TGGT1_216730, MCM2/3/5 family protein, Toxoplasma gondii

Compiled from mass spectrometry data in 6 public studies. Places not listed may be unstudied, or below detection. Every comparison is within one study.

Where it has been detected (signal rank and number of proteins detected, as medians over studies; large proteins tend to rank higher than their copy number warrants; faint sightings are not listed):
- tachyzoites: #560 of 4400 (3 studies, 110 to 950)
- cultured cells: #970 of 2600 (1 study)

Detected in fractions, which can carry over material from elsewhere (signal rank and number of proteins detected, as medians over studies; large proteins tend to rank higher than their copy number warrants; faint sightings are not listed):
- tachyzoites, secreted proteins: #87 of 610 (1 study)

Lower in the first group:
- iron depletion (deferoxamine) vs control, in Toxoplasma gondii GT1 tachyzoites purified from infected human foreskin fibroblast cultures: 2× (n=3)

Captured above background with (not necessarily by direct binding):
- MyoL-Ty pull-down vs control pull-down, in anti-Ty immunoprecipitations from soluble lysate of Toxoplasma gondii tachyzoites: 2.9× (n=3)